# C26B2.7 – Cytochrome c oxidase assembly protein COX20, mitochondrial, Caenorhabditis elegans

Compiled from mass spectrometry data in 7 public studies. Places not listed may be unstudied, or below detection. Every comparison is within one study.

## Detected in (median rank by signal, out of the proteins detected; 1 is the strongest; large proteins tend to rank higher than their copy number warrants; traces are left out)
young adult [no. 2400 of 5400 (1 study)]
gonad [no. 1900 of 2700 (1 study)]
whole body [no. 2800 of 5100 (2 studies, 2600 to 2900)]
whole animal [no. 3300 of 5500 (2 studies, 3000 to 3600)]

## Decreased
UV-B (60 mJ/cm2, 6 h) vs mock treatment [whole L1 larvae of Caenorhabditis elegans lin-52(n771) mutants]: 1.8-fold (n=5)
ufd-3 mutant vs wild type [whole Caenorhabditis elegans worms]: 3.7-fold (n=3)